## Transcription factor RFX4 (Rfx4) in Mus musculus

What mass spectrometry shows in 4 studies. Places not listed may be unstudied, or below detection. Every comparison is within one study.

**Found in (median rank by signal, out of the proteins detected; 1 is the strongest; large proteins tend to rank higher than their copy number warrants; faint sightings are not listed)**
  round spermatids: no. 4100 of 7000 (1 study)
  astrocytes: no. 4200 of 6800 (2 studies, 4100 to 4300)
  neural progenitor cells: no. 4400 of 6300 (1 study)

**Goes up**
  zygotene vs leptotene spermatocytes [sorted male germ cells from mouse testis]: quantified only in Zygotene (n=3)

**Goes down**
  round spermatids vs late diplotene spermatocytes [sorted male germ cells from mouse testis]: 2.1x (n=3)
  early pachytene vs zygotene spermatocytes [sorted male germ cells from mouse testis]: 2.8x (n=3)